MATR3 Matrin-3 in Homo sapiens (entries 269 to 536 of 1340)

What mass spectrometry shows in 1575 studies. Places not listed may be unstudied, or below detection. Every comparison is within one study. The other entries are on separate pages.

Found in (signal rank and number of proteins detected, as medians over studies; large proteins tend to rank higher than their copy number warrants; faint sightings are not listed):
HEK293T cells (Homo sapiens with Human immunodeficiency virus 1)  rank 78 of 800 (1 study)
bone marrow leukemic blasts  rank 130 of 2200 (1 study)
colon cancer cells  rank 220 of 6100 (1 study)
CuFi-5 cells  rank 170 of 3700 (1 study)
HT-29 cells  rank 240 of 7100 (6 studies, 170 to 630)
HSB-2 cells  rank 160 of 3300 (1 study)
testis  rank 180 of 3900 (2 studies, 160 to 190)
trophectoderm-like cells  rank 260 of 8600 (1 study)
LOUCY cells  rank 170 of 3600 (1 study)
Ramos cells  rank 190 of 4500 (5 studies, 97 to 1300)
ALL-SIL cells  rank 160 of 3300 (1 study)
BT12 cells  rank 140 of 2400 (1 study)
C1R cells  rank 140 of 2200 (1 study)
OCI-AML3 cells  rank 190 of 4300 (3 studies, 140 to 320)
OKF6/TERT1 cells  rank 180 of 4100 (1 study)
451Lu cells  rank 180 of 4000 (1 study)
OECM-1 cells  rank 230 of 6700 (1 study)
A549 cells  rank 230 of 6200 (29 studies, middle half 190 to 440)
HFF-1 cells (Homo sapiens with Human betaherpesvirus 5)  rank 210 of 5100 (1 study)
iPSC-derived cardiomyocytes  rank 200 of 4600 (8 studies, middle half 140 to 240)
HPB-ALL cells  rank 160 of 3200 (1 study)
prostate tumor xenograft  rank 110 of 1500 (1 study)
Caco-2 cells  rank 200 of 4500 (7 studies, 130 to 1200)
HUVEC-CS cells  rank 230 of 5900 (1 study)
DLD-1 cells  rank 180 of 3800 (9 studies, middle half 150 to 230)
A673 cells  rank 230 of 5900 (2 studies, 150 to 300)
HPNE cells  rank 210 of 4900 (1 study)
tumor  rank 230 of 6200 (1 study)
EA.hy926 cells  rank 260 of 7900 (2 studies, 230 to 300)
internal thoracic artery endothelial cells  rank 160 of 3000 (1 study)
breast cell lines  rank 140 of 2300 (1 study)
astrocytes  rank 190 of 4000 (3 studies, 150 to 820)
LUHMES cells  rank 200 of 4700 (2 studies, 120 to 290)
MCF7-TR cells  rank 110 of 1300 (1 study)
A549-hACE2 cells (Homo sapiens with Severe acute respiratory syndrome coronavirus 2)  rank 250 of 6700 (1 study)
LM2 cells  rank 260 of 7400 (1 study)
HEK293T cells  rank 210 of 4900 (49 studies, middle half 120 to 290)
ovarian tumor  rank 260 of 7300 (3 studies, 190 to 1000)
BT40 cells  rank 210 of 4600 (1 study)
A549-hACE2 cells  rank 250 of 6700 (1 study)
MelJuSo cells  rank 220 of 5000 (2 studies, 120 to 310)
NCI-H1568 cells  rank 260 of 7200 (1 study)
metastatic pancreatic ductal adenocarcinoma tumor  rank 260 of 7000 (1 study)
metastatic tumor  rank 140 of 2100 (1 study)
MFM223 and MDA-MB-231 cells  rank 260 of 6900 (1 study)
BeWo b30 cells  rank 200 of 4000 (1 study)
SW48 cells  rank 180 of 3400 (1 study)
NT2 cells  rank 240 of 6100 (2 studies, 200 to 290)
GP2d cells  rank 250 of 6200 (1 study)
SK-N-BE(2) cells  rank 250 of 6600 (2 studies, 46 to 460)
HSC-6 cells  rank 180 of 3200 (1 study)
fibroblasts (Homo sapiens with Murine respirovirus)  rank 270 of 7300 (1 study)
U-87 MG cells  rank 230 of 5200 (4 studies, 170 to 590)
regulatory T cells  rank 180 of 3100 (1 study)
induced regulatory T cells  rank 190 of 3500 (1 study)
conventional CD4+ T cells  rank 180 of 3000 (1 study)
MOLT-16 cells  rank 190 of 3400 (1 study)
SNU-C5 cells (Homo sapiens with Escherichia coli)  rank 310 of 9100 (1 study)
SNU-423 cells  rank 260 of 6600 (1 study)
HT-1080 cells  rank 230 of 5000 (5 studies, 140 to 500)
SW480 cells  rank 260 of 6500 (9 studies, middle half 160 to 360)
HCT116 cells  rank 230 of 5100 (34 studies, middle half 190 to 400)
RPTEC/TERT1 cells  rank 190 of 3300 (2 studies, 160 to 220)
PEER cells  rank 190 of 3400 (1 study)
HFFF2 cells (Homo sapiens with Human betaherpesvirus 5)  rank 270 of 6800 (1 study)
MIA PaCa-2 cells  rank 230 of 5100 (13 studies, middle half 210 to 290)
tumor pericytes  rank 240 of 5600 (1 study)
AsPC-1 cells  rank 210 of 4000 (3 studies, 130 to 280)
MCF7 and T47D cells  rank 280 of 7400 (1 study)
RCC4 cells  rank 260 of 6300 (1 study)
SK-OV-3 cells  rank 190 of 3400 (6 studies, 140 to 1100)
RERF-LC-KJ cells  rank 190 of 3300 (1 study)
NCI-H838 cells  rank 190 of 3100 (1 study)
T2 cells  rank 230 of 4700 (1 study)
KMS-34 cells  rank 230 of 4700 (1 study)
SUIT-2 cells  rank 160 of 2300 (2 studies)
hTERT RPE-1 cells  rank 280 of 7100 (3 studies, 160 to 370)
N/TERT keratinocytes  rank 230 of 4700 (1 study)
mobilized peripheral blood CD34+ cells  rank 310 of 8300 (1 study)
PEO1 cells  rank 270 of 6300 (1 study)
enteroids  rank 270 of 6300 (1 study)
iPSC-derived cortical neurons  rank 250 of 5500 (2 studies, 230 to 280)
MDA-MB-231 cells  rank 220 of 4100 (39 studies, middle half 160 to 360)
pheochromocytoma cells  rank 210 of 3600 (1 study)
A549-ACE2 cells (Homo sapiens with Severe acute respiratory syndrome-related coronavirus)  rank 260 of 5700 (1 study)
KM12 cells  rank 260 of 5500 (2 studies, 190 to 320)
MM.1S cells  rank 260 of 5600 (8 studies, middle half 200 to 380)
H460 cells  rank 240 of 4800 (2 studies, 170 to 310)
HFFF-TERT fibroblasts (Homo sapiens with human cytomegalovirus)  rank 260 of 5800 (1 study)
A2780 cells  rank 270 of 6100 (4 studies, 150 to 680)
MCF7 cells  rank 220 of 4100 (38 studies, middle half 180 to 410)
THP-1 cells  rank 230 of 4400 (20 studies, middle half 180 to 370)
BxPC-3 cells  rank 200 of 3300 (3 studies, 200 to 230)
SNU-C5 cells  rank 320 of 8000 (1 study)
WM-266-4 cells  rank 180 of 2500 (1 study)
PC-3 cells  rank 270 of 5800 (10 studies, middle half 170 to 600)
kidney tubules  rank 250 of 5000 (1 study)
HFFF2 cells  rank 300 of 6700 (1 study)
A-498 cells  rank 260 of 5300 (2 studies, 240 to 290)
patient-derived glioblastoma cells  rank 230 of 4100 (1 study)
H1792 cells  rank 200 of 2900 (1 study)
adipose-derived stem cells  rank 200 of 3100 (1 study)
HepG2 cells  rank 280 of 5800 (21 studies, middle half 200 to 430)
iPSC-derived dopaminergic neurons  rank 340 of 8800 (1 study)
Huh1 cells  rank 280 of 5900 (2 studies, 120 to 440)
SK-N-BE(2)-C cells  rank 260 of 4700 (1 study)
Purkinje cells  rank 220 of 3400 (1 study)
K562 cells  rank 290 of 5900 (24 studies, middle half 190 to 440)
LN-229 cells  rank 170 of 2000 (2 studies, 110 to 220)
RPE1 cells  rank 210 of 3000 (5 studies, 140 to 260)
activated CD4+ T cells  rank 220 of 3400 (1 study)
MV4-11 cells  rank 300 of 6300 (6 studies, 150 to 580)
liver sinusoidal endothelial cells  rank 310 of 6800 (1 study)
NCI-H23 cells  rank 280 of 5400 (2 studies)
osteoblasts  rank 320 of 7100 (1 study)
SK-MEL-2 cells  rank 310 of 6600 (1 study)
CD3+ T cells  rank 210 of 3100 (1 study)
OMM2.5 cells  rank 220 of 3400 (1 study)
OCI cells  rank 210 of 2900 (1 study)
ECRF24 cells  rank 220 of 3300 (1 study)
cerebellum  rank 240 of 3700 (4 studies, 110 to 640)
HL-60 cells  rank 270 of 4600 (6 studies, 220 to 680)
HBEC3-KT cells  rank 270 of 4600 (1 study)
bone marrow mesenchymal stem cells  rank 300 of 5500 (2 studies, 270 to 320)
H441 cells  rank 350 of 7600 (3 studies, 330 to 440)
Capan-2 cells  rank 200 of 2400 (3 studies, 160 to 230)
WM239A cells  rank 340 of 7200 (1 study)
lung microvascular endothelial cells  rank 270 of 4600 (1 study)
ACHN cells  rank 240 of 3400 (1 study)
naive B cells  rank 230 of 3300 (2 studies, 130 to 330)
glioblastoma tumor  rank 230 of 3100 (1 study)
cardiac organoids  rank 290 of 5200 (2 studies, 180 to 400)
HEK293T cells (Homo sapiens with Human immunodeficiency virus 2)  rank 120 of 820 (1 study)
breast tumor  rank 230 of 3200 (9 studies, middle half 200 to 410)
T47D cells  rank 270 of 4300 (8 studies, middle half 190 to 440)
LP-1 cells  rank 370 of 8100 (1 study)
Caki-1 cells  rank 190 of 2200 (3 studies, 180 to 200)
TEX cells  rank 340 of 6800 (1 study)
HK-2 cells  rank 280 of 4600 (2 studies, 270 to 290)
T24 cells  rank 270 of 4400 (4 studies, 120 to 660)
brain microvascular endothelial cells  rank 290 of 4900 (5 studies, 260 to 750)
H1688 cells  rank 190 of 2200 (1 study)
Huh-7 Lunet cells  rank 220 of 2700 (1 study)
BT-474 cells  rank 320 of 5800 (4 studies, 110 to 500)
H226 cells  rank 240 of 3100 (1 study)
chorionic villi  rank 160 of 1500 (1 study)
pancreatic duct-like organoids  rank 300 of 5200 (2 studies, 240 to 370)
retinal pigment epithelium  rank 360 of 7100 (1 study)
SUP-T1 cells  rank 220 of 2700 (2 studies, 180 to 260)
ABC-1 cells  rank 240 of 3300 (1 study)
dentate gyrus  rank 300 of 4900 (1 study)
iPSC-derived neural stem cells (Homo sapiens with Dengue virus)  rank 160 of 1500 (1 study)
CHP-212 cells  rank 190 of 1900 (1 study)
fibroblasts (Homo sapiens with human cytomegalovirus)  rank 350 of 6600 (1 study)
OE33 cells  rank 290 of 4600 (2 studies, 150 to 420)
PC-3 and PC-3M cells  rank 220 of 2600 (1 study)
SiHa cells (Homo sapiens with Human papillomavirus type 16)  rank 270 of 3900 (1 study)
ovarian carcinoma  rank 290 of 4400 (1 study)
JSQ-3 cells  rank 250 of 3300 (1 study)
MDA-MB-231-LM2 cells  rank 320 of 5600 (1 study)
HFFF-TERT fibroblasts (Homo sapiens with Human betaherpesvirus 5)  rank 360 of 7000 (2 studies, 350 to 380)
SK-BR-3 cells  rank 320 of 5600 (3 studies, 170 to 470)
CFPAC-1 cells  rank 200 of 2200 (2 studies, 190 to 220)
iPSC-derived neural stem cells  rank 170 of 1500 (1 study)
HPAC cells  rank 210 of 2400 (3 studies, 140 to 220)
HaCaT cells  rank 220 of 2500 (9 studies, middle half 190 to 360)
bronchial epithelial cells (Homo sapiens with Severe acute respiratory syndrome coronavirus 2)  rank 320 of 5400 (1 study)
leukemic stem/progenitor cells  rank 390 of 7800 (1 study)
Patu-T cells  rank 230 of 2800 (1 study)
lung tumor  rank 300 of 4700 (5 studies, 190 to 720)
SQ20B cells  rank 250 of 3200 (1 study)
HPAF-II cells  rank 230 of 2700 (3 studies, 210 to 230)
CA1 region of hippocampus  rank 320 of 5300 (1 study)
LS174T cells  rank 310 of 4700 (2 studies, 200 to 420)
CD4+CCR6+ T cells  rank 320 of 5000 (1 study)
HFFF-TERT fibroblasts (Homo sapiens with Vaccinia virus)  rank 370 of 6900 (2 studies, 260 to 490)
intestinal epithelial cell monolayers  rank 330 of 5500 (1 study)
iPSC-derived midbrain progenitor cells  rank 370 of 6700 (1 study)
olfactory neuroepithelial cells  rank 240 of 2900 (1 study)
foreskin fibroblasts  rank 250 of 3000 (3 studies, 210 to 280)
Panc-1 cells  rank 330 of 5300 (9 studies, middle half 220 to 500)
HFFF-TERT fibroblasts  rank 380 of 6900 (2 studies, 270 to 480)
HPDE cells  rank 230 of 2500 (1 study)
DAOY cells  rank 350 of 5900 (2 studies, 350 to 360)
LPS141 cells  rank 380 of 6600 (1 study)
CD8+ CAR-T cells  rank 370 of 6400 (1 study)
THP-1 cells (Homo sapiens with Mycobacterium marinum)  rank 260 of 3100 (1 study)
UPMD2 cells  rank 260 of 3200 (1 study)
entorhinal cortex  rank 320 of 4800 (1 study)
placental villi  rank 260 of 3200 (1 study)
iPSC-derived neural stem cells (Homo sapiens with Zika virus)  rank 180 of 1500 (1 study)
HCCLM3 cells  rank 360 of 5800 (1 study)
AML cells  rank 360 of 5800 (4 studies, 280 to 570)
chronic lymphocytic leukemia cells  rank 290 of 3800 (3 studies, 110 to 300)
bronchial epithelial cells (Homo sapiens with Severe acute respiratory syndrome-related coronavirus)  rank 350 of 5400 (1 study)
UPMM3 cells  rank 270 of 3200 (1 study)
pancreatic ductal adenocarcinoma cells  rank 180 of 1400 (1 study)
OV81.2 cells  rank 410 of 7200 (1 study)
H1975 cells  rank 260 of 3000 (1 study)
HEL cells  rank 360 of 5500 (1 study)
cartilage chondrocytes  rank 270 of 3100 (1 study)
dermal microvascular endothelial cells  rank 400 of 6700 (2 studies, 380 to 420)
OPM-2 cells  rank 440 of 8100 (1 study)
skin tumor  rank 290 of 3500 (2 studies)
ReN-derived astrocytes  rank 240 of 2300 (1 study)
KGN cells  rank 310 of 4100 (3 studies, 200 to 640)
MDA-MB-436 cells  rank 200 of 1600 (1 study)
CD4+ CAR-T cells  rank 360 of 5100 (1 study)
HMy2.C1R cells  rank 440 of 7700 (1 study)
prostate cancer cells  rank 340 of 4500 (4 studies, 81 to 580)
placental villi (Homo sapiens with Zika virus)  rank 280 of 3200 (1 study)
umbilical vein endothelial cells  rank 320 of 4100 (6 studies, 220 to 570)
KM12SM cells  rank 410 of 6700 (1 study)
bone marrow plasma cells  rank 350 of 4900 (2 studies, 350 to 360)
HUVEC  rank 400 of 6300 (6 studies, 190 to 580)
dermal lymphatic endothelial cells  rank 340 of 4600 (1 study)
SW1463 cells  rank 470 of 8600 (1 study)
HGEK-16 gingival keratinocytes (Homo sapiens with Aggregatibacter aphrophilus)  rank 290 of 3300 (1 study)
meibomian gland carcinoma cells  rank 310 of 3800 (1 study)
granulosa cells  rank 320 of 4000 (4 studies, 150 to 580)
high-grade glioma  rank 300 of 3500 (2 studies, 200 to 400)
Tig120 fibroblasts  rank 300 of 3500 (1 study)
C-33 A cells  rank 190 of 1400 (1 study)
HFF-1 cells (Homo sapiens with Monkeypox virus)  rank 290 of 3000 (1 study)
AML blasts  rank 400 of 5800 (2 studies, 120 to 680)
Caki-2 cells  rank 240 of 2100 (2 studies, 210 to 270)
MCF10A cells  rank 310 of 3400 (11 studies, middle half 290 to 440)
HFF-1 cells  rank 360 of 4700 (4 studies, 180 to 490)
teratoma  rank 310 of 3400 (1 study)
HGEK-16 gingival keratinocytes (Homo sapiens with Aggregatibacter aphrophilus with Aggregatibacter actinomycetemcomitans)  rank 310 of 3300 (1 study)
coronary artery endothelial cells  rank 330 of 3900 (4 studies, 170 to 440)
hCMEC/D3 cells  rank 400 of 5500 (2 studies, 130 to 660)
PL45 cells  rank 270 of 2500 (1 study)
B cells  rank 290 of 2900 (3 studies, 170 to 310)
Hs 766T cells  rank 260 of 2400 (2 studies, 180 to 340)
fibroblasts  rank 410 of 5700 (6 studies, 150 to 720)
HGEK-16 gingival keratinocytes  rank 300 of 3100 (1 study)
KM12C cells  rank 450 of 6800 (1 study)
MOLM-13 cells  rank 380 of 4800 (4 studies, 170 to 800)
bone marrow stromal stem cells  rank 340 of 3700 (1 study)
hepatic stellate cells  rank 440 of 6400 (1 study)
glioblastoma  rank 330 of 3400 (8 studies, middle half 150 to 450)
UMRC-2 cells  rank 270 of 2400 (1 study)
limbal epithelial stem cells  rank 360 of 4100 (1 study)
K029A cells  rank 460 of 6600 (1 study)
DU145 cells  rank 440 of 6200 (2 studies, 380 to 510)
differentiated SH-SY5Y cells  rank 200 of 1300 (1 study)
pancreatic stellate cells  rank 370 of 4200 (1 study)
bone marrow mesenchymal progenitor cells  rank 330 of 3500 (1 study)
CD8+ T cell clones  rank 300 of 2800 (1 study)
Huh7 cells (Homo sapiens with Dengue virus)  rank 240 of 1800 (1 study)
articular chondrocytes  rank 480 of 7200 (1 study)
EGI-1 cells  rank 440 of 5800 (1 study)
iris  rank 300 of 2800 (1 study)
lung airway cells  rank 220 of 1500 (1 study)
intracellular in epithelial cells (Pseudomonas aeruginosa with Homo sapiens)  rank 380 of 4200 (1 study)
pancreas  rank 350 of 3600 (6 studies, 140 to 410)
epithelial cells  rank 310 of 2900 (1 study)
NCM460 cells  rank 220 of 1300 (1 study)
pancreatic cancer cell lines  rank 350 of 3500 (1 study)
perirhinal cortex  rank 410 of 4900 (1 study)
endothelial colony forming cells  rank 540 of 8300 (1 study)
92-1 cells  rank 320 of 2900 (1 study)
HGEK-16 gingival keratinocytes (Homo sapiens with Aggregatibacter actinomycetemcomitans)  rank 340 of 3300 (1 study)
SCC-25 cells  rank 340 of 3300 (1 study)
trophectoderm stem cells  rank 330 of 3000 (1 study)
pancreatic islets  rank 410 of 4700 (3 studies, 150 to 550)
SNU-387 cells  rank 480 of 6300 (2 studies, 380 to 570)